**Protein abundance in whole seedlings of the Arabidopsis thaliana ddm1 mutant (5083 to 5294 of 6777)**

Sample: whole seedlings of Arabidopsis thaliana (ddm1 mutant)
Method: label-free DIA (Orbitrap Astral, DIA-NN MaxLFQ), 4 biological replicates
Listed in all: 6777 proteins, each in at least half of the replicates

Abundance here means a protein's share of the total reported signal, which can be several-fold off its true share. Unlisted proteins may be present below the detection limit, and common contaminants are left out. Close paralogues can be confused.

PPCS1 (Phosphopantothenate--cysteine ligase 1) [Q8GXR5]: 2.8 ppm; AGM1 (Arabinogalactan O-methyltransferase 1) [Q9C7F9]: 2.8 ppm; At2g07732 (Ribulose bisphosphate carboxylase large chain, catalytic domain-containing protein) [F4INE2]: 2.8 ppm; UGT73B3 (UDP-glycosyltransferase 73B3) [Q8W491]: 2.8 ppm; ZCW7 (ZCW7) [Q9SLT8]: 2.8 ppm; PRS3 (Ribose-phosphate pyrophosphokinase 3, chloroplastic) [Q93Z66]: 2.8 ppm; NRPB9B (DNA-directed RNA polymerases II, IV and V subunit 9B) [Q8L5V0]: 2.8 ppm; NPC3 (Non-specific phospholipase C3) [Q9SRQ6]: 2.8 ppm; At3g08620 (KH domain-containing protein At3g08620) [Q8GYR4]: 2.8 ppm; SIS8 (Probable serine/threonine-protein kinase SIS8) [Q9C9U5]: 2.8 ppm; At4g34215 (Probable carbohydrate esterase At4g34215) [Q8L9J9]: 2.8 ppm; SYT5 (Synaptotagmin-5) [Q8L706]: 2.8 ppm; At1g36280 (Adenylosuccinate lyase) [Q8GUN7]: 2.8 ppm; POLA2 (DNA polymerase alpha subunit B) [F4HTP2]: 2.8 ppm; LTPG14 (Non-specific lipid transfer protein GPI-anchored 14) [O64865]: 2.8 ppm; AAK6 (Adenylate kinase isoenzyme 6 homolog) [Q9FJI1]: 2.8 ppm; At3g26770 (Alcohol dehydrogenase-like protein) [Q9LW34]: 2.8 ppm.
GIP1 (GBF-interacting protein 1) [Q8VZS6]: 2.7 ppm; At3g44150 (Expp1 protein) [Q8VZ18]: 2.7 ppm; KIN14B (Kinesin-like protein KIN-14B) [Q9FKP4]: 2.7 ppm; BAG1 (BAG family molecular chaperone regulator 1) [Q0WUQ1]: 2.7 ppm; F13G24.180 (Dentin sialophosphoprotein-like protein) [Q9SD86]: 2.7 ppm; At1g50570 (At1g50570) [Q9LPS7]: 2.7 ppm; THE1 (Receptor-like protein kinase THESEUS 1) [Q9LK35]: 2.7 ppm; At2g18940 (Pentatricopeptide repeat-containing protein At2g18940, chloroplastic) [O64624]: 2.7 ppm; At1g64390 (Endoglucanase 6) [Q42059]: 2.7 ppm; VCL1 (Protein VACUOLELESS1) [Q93VQ0]: 2.7 ppm; At3g02220 (Small acidic-like protein) [Q9SRT8]: 2.7 ppm; SWIB3 (SWIB/MDM2 domain superfamily protein) [Q9SYZ4]: 2.7 ppm; FPP6 (Filament-like plant protein 6) [Q9C698]: 2.7 ppm; PRN2 (Pirin-like protein 2) [Q9ZW82]: 2.7 ppm; MOS2 (Protein MOS2) [Q9C801]: 2.7 ppm; QCR6-1 (Cytochrome b-c1 complex subunit 6-1, mitochondrial) [Q0WWE3]: 2.7 ppm; At2g22795 (Uncharacterized protein) [F4IKG5]: 2.7 ppm.
At3g61700 (Helicase with zinc finger protein) [A8MQR1]: 2.7 ppm; TOR1 (Microtubule-associated protein TORTIFOLIA1) [Q9T041]: 2.7 ppm; RRP5 (rRNA biogenesis protein RRP5) [F4J8K6]: 2.7 ppm; LLR1 (Di-glucose binding protein with Leucine-rich repeat domain-containing protein) [F4ICJ5]: 2.7 ppm; PUB4 (U-box domain-containing protein 4) [O22193]: 2.7 ppm; At3g52920 (Transcriptional activator (DUF662)) [Q8L9S7]: 2.7 ppm; DL3860C (Adenylyl cyclase) [Q1JPP0]: 2.7 ppm; At5g17570 (At5g17570) [A2RVM4]: 2.7 ppm; RICE2 (Protein RISC-INTERACTING CLEARING 3'-5' EXORIBONUCLEASE 2) [Q9FNG3]: 2.7 ppm; PAA2 (Copper-transporting ATPase PAA2, chloroplastic) [B9DFX7]: 2.7 ppm; At1g15060 (Alpha/beta hydrolase family protein) [Q8RX69]: 2.7 ppm; VIP4 (Protein LEO1 homolog) [Q9FNQ0]: 2.7 ppm; At2g05790 (glucan endo-1,3-beta-D-glucosidase) [F4IHD3]: 2.7 ppm; DYRKP-2A (Protein kinase superfamily protein) [F4HQ88]: 2.7 ppm; T8K14.19 (At1g79390) [Q9SAK9]: 2.6 ppm; WAV2 (Alpha/beta hydrolase domain-containing protein WAV2) [Q8RXP6]: 2.6 ppm; NDB1 (External alternative NAD(P)H-ubiquinone oxidoreductase B1, mitochondrial) [Q1JPL4]: 2.6 ppm.
SOT17 (Cytosolic sulfotransferase 17) [Q9FZ80]: 2.6 ppm; M3E9.200 (Antitermination NusB domain-containing protein) [Q93XY7]: 2.6 ppm; ELF5A-1 (Eukaryotic translation initiation factor 5A-1) [Q9XI91]: 2.6 ppm; At3g51100 (Altered inheritance of mitochondria protein) [F4J389]: 2.6 ppm; APUM1 (Pumilio homolog 1) [Q9ZW07]: 2.6 ppm; At2g30720 (At2g30720) [Q6AWX1]: 2.6 ppm; COBL7 (COBRA-like protein 7) [Q8GZ17]: 2.6 ppm; BPP1 (At2g40070) [Q494P4]: 2.6 ppm; 4CLL5 (Peroxisomal OPC-8:0-CoA ligase 1) [Q84P21]: 2.6 ppm; At1g52370 (Large ribosomal subunit protein uL22c) [Q56W16]: 2.6 ppm; At5g16870 (peptidyl-tRNA hydrolase) [Q1H5E3]: 2.6 ppm; OHP1 (Light-harvesting complex-like protein OHP1, chloroplastic) [O81208]: 2.6 ppm; CRR7 (Protein CHLORORESPIRATORY REDUCTION 7, chloroplastic) [Q9FL87]: 2.6 ppm; At5g50100 (Uncharacterized protein At5g50100, chloroplastic) [Q8W485]: 2.6 ppm; At2g19385 (At2g19385) [Q8S8S8]: 2.6 ppm; PUF2 (Paramyosin) [Q8LPK7]: 2.6 ppm; F5K20_280 (At3g53980) [Q9M329]: 2.6 ppm.
At1g76050 (RNA pseudouridine synthase 2, chloroplastic) [Q3ECD0]: 2.6 ppm; MPP10 (M phase phosphoprotein 10) [Q9FJY5]: 2.6 ppm; At2g36300 (Protein YIP) [Q9SJM8]: 2.6 ppm; AEE9 (Probable acyl-activating enzyme 9) [Q9LPK6]: 2.6 ppm; NFYA1 (Nuclear transcription factor Y subunit A-1) [Q9LXV5]: 2.6 ppm; At4g20930 (Probable 3-hydroxyisobutyrate dehydrogenase, mitochondrial) [Q9SUC0]: 2.6 ppm; At4g32900 (peptidyl-tRNA hydrolase) [F4JV77]: 2.6 ppm; GNK (N-acetyl-D-glucosamine kinase) [Q8LGE0]: 2.6 ppm; IBR5 (Protein-tyrosine-phosphatase IBR5) [Q84JU4]: 2.6 ppm; ATS3 (Embryo-specific protein ATS3) [Q9LYP6]: 2.6 ppm; At3g28720 (Transmembrane protein) [Q9LHA3]: 2.6 ppm; At2g25530 (AFG1-like ATPase family protein) [Q9SKJ6]: 2.5 ppm; PIN3 (Auxin efflux carrier component 3) [Q9S7Z8]: 2.5 ppm; RRP41L (Exosome complex component RRP41-like) [A2RVK7]: 2.5 ppm; F14K14.16 (F24J5.3) [Q9S7X9]: 2.5 ppm; At4g02290 (Endoglucanase 17) [O81416]: 2.5 ppm; RZ1B (Glycine-rich RNA-binding protein RZ1B) [O22703]: 2.5 ppm.
RCF3 (RNA-binding KH domain-containing protein RCF3) [Q8W4B1]: 2.5 ppm; HSL1 (Receptor-like protein kinase HSL1) [Q9SGP2]: 2.5 ppm; SPT6 (Transcription elongation factor SPT6 homolog) [A8MS85]: 2.5 ppm; O3L6 (Protein OXIDATIVE STRESS 3 LIKE 6) [Q945P6]: 2.5 ppm; IREH1 (Probable serine/threonine protein kinase IREH1) [F4J6F6]: 2.5 ppm; LUH (Transcriptional corepressor LEUNIG_HOMOLOG) [O48847]: 2.5 ppm; SYNC3 (Asparagine--tRNA ligase, cytoplasmic 3) [Q9SSK1]: 2.5 ppm; CRY1 (Cryptochrome-1) [Q43125]: 2.5 ppm; At1g55840 (At1g55840/F14J16_2) [Q8W580]: 2.5 ppm; DXO1 (NAD-capped RNA hydrolase DXO1) [Q8RY73]: 2.5 ppm; At5g09390 (AT5g09390/T5E8_190) [Q8L4S3]: 2.5 ppm; At1g70100 (Neurofilament heavy protein) [F4I3X3]: 2.5 ppm; COX6A (Cytochrome c oxidase subunit 6a, mitochondrial) [Q9T070]: 2.5 ppm; MXI10.2 (Alpha/beta-Hydrolases superfamily protein) [F4KA67]: 2.5 ppm; KTI12 (Protein KTI12 homolog) [Q9LMH0]: 2.5 ppm; ATTIM21L-2 (At3g56430) [Q9LXZ7]: 2.5 ppm; FTSHI1 (Probable inactive ATP-dependent zinc metalloprotease FTSHI 1, chloroplastic) [O22993]: 2.5 ppm.
CRYD (Cryptochrome DASH, chloroplastic/mitochondrial) [Q84KJ5]: 2.5 ppm; At1g01930 (F22M8.6 protein) [Q9LPC8]: 2.5 ppm; At3g19900 (AT3G19900 protein) [Q8LDI1]: 2.5 ppm; CSN8 (COP9 signalosome complex subunit 8) [P43255]: 2.5 ppm; SMU1 (Suppressor of mec-8 and unc-52 protein homolog 1) [Q8W117]: 2.5 ppm; WDR55 (WD repeat-containing protein 55) [O80775]: 2.5 ppm; HY2 (Phytochromobilin:ferredoxin oxidoreductase, chloroplastic) [Q9SR43]: 2.5 ppm; OSB3 (Protein OSB3, chloroplastic/mitochondrial) [Q8GWJ4]: 2.5 ppm; PEX11C (Peroxisomal membrane protein 11C) [Q9LQ73]: 2.5 ppm; At2g02050 (NADH dehydrogenase [ubiquinone] 1 beta subcomplex subunit 7) [Q9SKC9]: 2.5 ppm; At1g19000 (AT1G19000 protein) [Q9LMC7]: 2.5 ppm; PIRL1 (Plant intracellular Ras-group-related LRR protein 1) [Q9FFJ3]: 2.5 ppm; TAP46 (PP2A regulatory subunit TAP46) [Q8LDQ4]: 2.5 ppm; At3g01570 (Oleosin 5) [Q9SS98]: 2.5 ppm; NUDT25 (Nudix hydrolase 25) [Q9C6Z2]: 2.4 ppm; At1g05720 (Selenoprotein F) [Q8GWP6]: 2.4 ppm; REIL2 (Cytoplasmic 60S subunit biogenesis factor REI1 homolog 2) [Q9ZQ18]: 2.4 ppm.
FY (Flowering time control protein FY) [Q6NLV4]: 2.4 ppm; TRZ4 (tRNAse Z TRZ4, mitochondrial) [F4J1H7]: 2.4 ppm; GPL1 (GLABROUS1 enhancer-binding protein-like 1) [Q8VYD2]: 2.4 ppm; INVA (Alkaline/neutral invertase A, mitochondrial) [Q9FXA8]: 2.4 ppm; ACCT1 (Acetyl-CoA acetyltransferase 1) [Q9FIK7]: 2.4 ppm; At4g01130 (GDSL esterase/lipase At4g01130) [Q9M153]: 2.4 ppm; At1g33610 (Leucine-rich repeat (LRR) family protein) [F4HR91]: 2.4 ppm; AIR9 (187-kDa microtubule-associated protein AIR9) [F4IIU4]: 2.4 ppm; HOL3 (Probable thiol methyltransferase 2) [Q6AWU6]: 2.4 ppm; NRPB2 (DNA-directed RNA polymerase II subunit 2) [P38420]: 2.4 ppm; At5g16810 (Protein kinase superfamily protein) [Q8GWD0]: 2.4 ppm; At3g55020 (Ypt/Rab-GAP domain of gyp1p superfamily protein) [F4JF82]: 2.4 ppm; PDP3 (PWWP domain-containing protein 3) [Q9FNE4]: 2.4 ppm; CESA1 (Cellulose synthase A catalytic subunit 1 [UDP-forming]) [O48946]: 2.4 ppm; At2g34310 (Expressed protein) [O80780]: 2.4 ppm; SAD2 (Importin beta-like SAD2) [F4IRR2]: 2.4 ppm; SWI3A (SWI/SNF complex subunit SWI3A) [Q8W475]: 2.4 ppm.
DWA2 (WD repeat-containing protein DWA2) [Q6NPN9]: 2.4 ppm; MOR1 (Protein MOR1) [Q94FN2]: 2.4 ppm; MORF3 (Multiple organellar RNA editing factor 3, mitochondrial) [Q84JZ6]: 2.4 ppm; IQD29 (Protein IQ-DOMAIN 29) [A0A1P8B0B7]: 2.4 ppm; XTH16 (Probable xyloglucan endotransglucosylase/hydrolase protein 16) [Q8LG58]: 2.4 ppm; HCF222 (Chaperone) [Q8GYN2]: 2.4 ppm; At4g13615 (At4g13612) [Q8GXU7]: 2.4 ppm; EMB2001 (GTP-binding protein At2g22870) [O81004]: 2.4 ppm; GEK1 (D-aminoacyl-tRNA deacylase) [Q9ZPQ3]: 2.4 ppm; PPD7 (PsbP domain-containing protein 7, chloroplastic) [F4J7A7]: 2.4 ppm; PSB27-2 (Photosystem II D1 precursor processing protein PSB27-H2, chloroplastic) [Q9ZVZ9]: 2.4 ppm; ACA11 (Putative calcium-transporting ATPase 11, plasma membrane-type) [Q9M2L4]: 2.4 ppm; RPL26B (Large ribosomal subunit protein uL24y) [Q9FJX2]: 2.4 ppm; CRWN2 (Protein CROWDED NUCLEI 2) [Q9SAF6]: 2.4 ppm; RPL29B (Large ribosomal subunit protein eL29y) [Q84WM0]: 2.4 ppm; WRKY4 (Probable WRKY transcription factor 4) [Q9XI90]: 2.4 ppm; At5g20600 (AT5g20600/F7C8_190) [Q8RY12]: 2.3 ppm.
FPS2 (Farnesyl pyrophosphate synthase 2) [Q43315]: 2.3 ppm; F26O13.220 (At3g51580) [Q9SCZ1]: 2.3 ppm; CW7 (CW7) [A0A1P8APQ0]: 2.3 ppm; MLP15 (Major latex-like protein) [Q941R7]: 2.3 ppm; SKS1 (Monocopper oxidase-like protein SKS1) [Q8VXX5]: 2.3 ppm; EXO70F1 (Exocyst subunit Exo70 family protein) [F4K8Y6]: 2.3 ppm; At1g52780 (RING-type E3 ubiquitin transferase) [F4IEK8]: 2.3 ppm; LCY1 (Lycopene beta cyclase, chloroplastic) [Q38933]: 2.3 ppm; F22O6_150 (Late embryogenesis abundant (LEA) hydroxyproline-rich glycoprotein family) [Q9SVC8]: 2.3 ppm; RLM3 (Disease resistance protein RLM3) [Q9FT77]: 2.3 ppm; PER51 (Peroxidase 51) [Q9SZE7]: 2.3 ppm; URT1 (UTP:RNA uridylyltransferase 1) [O64642]: 2.3 ppm; At5g05990 (AT5g05990/K18J17_19) [Q9FI87]: 2.3 ppm; At3g04470 (Ankyrin repeat family protein) [Q9M840]: 2.3 ppm; ASP4 (Aspartate aminotransferase, cytoplasmic isozyme 2) [P46646]: 2.3 ppm; F7A19.27 (At1g14180/F7A19_27) [Q9XI69]: 2.3 ppm; KO (Ent-kaurene oxidase, chloroplastic) [Q93ZB2]: 2.3 ppm.
UBA2B (UBP1-associated protein 2B) [O80678]: 2.3 ppm; MTX1 (Mitochondrial outer membrane import complex protein METAXIN) [O64471]: 2.3 ppm; At5g58950 (At5g58950) [Q9FIL6]: 2.3 ppm; At1g47840 (Hexokinase-like 1 protein) [Q9FZG4]: 2.3 ppm; CLPB1 (Chaperone protein ClpB1) [P42730]: 2.2 ppm; AP17 (AP-2 complex subunit sigma) [Q84WL9]: 2.2 ppm; At4g28100 (Uncharacterized GPI-anchored protein At4g28100) [Q9SUC9]: 2.2 ppm; F26K24.24 (F26K24.24 protein) [Q9SF04]: 2.2 ppm; CLPX2 (CLP protease regulatory subunit CLPX2, mitochondrial) [F4K7F6]: 2.2 ppm; AHL17 (AT-hook motif nuclear-localized protein 17) [Q9LTA2]: 2.2 ppm; At3g28290/At3g28300 (UPF0496 protein At3g28290) [P0DI78]: 2.2 ppm; At5g38990 (Probable receptor-like protein kinase At5g38990) [Q9FID9]: 2.2 ppm; At5g06770 (Zinc finger CCCH domain-containing protein 52) [Q9FG30]: 2.2 ppm; HISN7 (Bifunctional phosphatase IMPL2, chloroplastic) [Q6NPM8]: 2.2 ppm; PNG1 (Peptide-N(4)-(N-acetyl-beta-glucosaminyl)asparagine amidase) [Q9FGY9]: 2.2 ppm; At4g24200 (Transcription elongation factor (TFIIS) family protein) [Q8VZM2]: 2.2 ppm; At3g13410 (2-C-methyl-D-erythritol 4-phosphate cytidylyltransferase) [Q93WB8]: 2.2 ppm.
At2g14835 (Expressed protein) [Q944Q6]: 2.2 ppm; At1g30570 (Probable receptor-like protein kinase At1g30570) [Q9SA72]: 2.2 ppm; MUG13.24 (DNA repair REX1-B protein) [Q1PE01]: 2.2 ppm; PREP2 (Presequence protease 2, chloroplastic/mitochondrial) [Q8VY06]: 2.2 ppm; NRPB1 (DNA-directed RNA polymerase II subunit RPB1) [P18616]: 2.2 ppm; At3g18410 (NADH dehydrogenase [ubiquinone] 1 beta subcomplex subunit 10-B) [Q94C12]: 2.2 ppm; VIII-1 (Myosin-1) [Q9LHE9]: 2.2 ppm; At3g20890 (RNA-binding (RRM/RBD/RNP motifs) family protein) [F4IWB2]: 2.2 ppm; BASS4 (Probable sodium/metabolite cotransporter BASS4, chloroplastic) [F4IZC4]: 2.2 ppm; MTA (N(6)-adenosine-methyltransferase MT-A70-like) [O82486]: 2.2 ppm; MJM18.3 (2-oxoglutarate (2OG) and Fe(II)-dependent oxygenase superfamily protein) [Q9LT92]: 2.2 ppm; XRN3 (5'-3' exoribonuclease 3) [Q9FQ03]: 2.2 ppm; GTS1 (WD repeat-containing protein GTS1) [Q944S2]: 2.2 ppm; PFK6 (ATP-dependent 6-phosphofructokinase 6) [Q9M076]: 2.2 ppm; At2g29300 (Tropinone reductase homolog At2g29300) [Q42182]: 2.2 ppm; APR3 (5'-adenylylsulfate reductase 3, chloroplastic) [P92980]: 2.2 ppm; At2g37020 (Translin family protein) [A0A178W0K0]: 2.2 ppm.
SIF2 (non-specific serine/threonine protein kinase) [A0A1P8AVQ6]: 2.2 ppm; VPS36 (Vacuolar protein sorting-associated protein 36) [Q9FF81]: 2.2 ppm; OR (Protein ORANGE, chloroplastic) [Q9FKF4]: 2.1 ppm; PCP1 (WD repeat protein) [Q8L403]: 2.1 ppm; At1g75210 (Cytosolic IMP-GMP specific 5-nucleotidase, putative) [Q8RWN4]: 2.1 ppm; MKS1 (Protein MKS1) [Q8LGD5]: 2.1 ppm; At4g13730 (Ypt/Rab-GAP domain of gyp1p superfamily protein) [Q9SVN9]: 2.1 ppm; PPC6-1 (Probable protein phosphatase 2C 33) [Q9M8R7]: 2.1 ppm.